# eno102 (Enolase 1-2), Schizosaccharomyces pombe

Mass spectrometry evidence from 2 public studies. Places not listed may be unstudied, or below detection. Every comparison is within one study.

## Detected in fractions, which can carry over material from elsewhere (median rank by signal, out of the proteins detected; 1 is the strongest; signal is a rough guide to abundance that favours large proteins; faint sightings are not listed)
cultured cells, culture medium [rank 730 of 2800 (1 study)]

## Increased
Schizosaccharomyces pombe whole-cell lysates | phosphate-free medium for 4 h vs before starvation | 1.7×
Schizosaccharomyces pombe whole-cell lysates | phosphate-free medium for 8 h vs before starvation | 4.6×
Schizosaccharomyces pombe whole-cell lysates | phosphate-free medium for 12 h vs before starvation | 8.2×
Schizosaccharomyces pombe whole-cell lysates | phosphate-free medium for 24 h vs before starvation | 18×
culture medium of Schizosaccharomyces pombe cells grown in defined synthetic medium for 12 h | phosphate starvation for 12 h vs phosphate-replete medium | 1.8× (n=3)